== Cricetulus griseus I79_002145 Ribosomal L1 domain-containing protein 1 [G3GWL7] ==

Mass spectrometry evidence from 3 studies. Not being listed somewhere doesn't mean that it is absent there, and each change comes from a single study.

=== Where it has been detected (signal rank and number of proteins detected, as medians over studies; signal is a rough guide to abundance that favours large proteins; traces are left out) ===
CHO cells — no. 220 of 1100 (1 study)
V79 cells — no. 640 of 2200 (1 study)

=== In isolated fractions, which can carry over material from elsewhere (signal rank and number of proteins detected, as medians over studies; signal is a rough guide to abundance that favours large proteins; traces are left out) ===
CHO cells, subcellular fractions pooled — no. 510 of 4600 (1 study)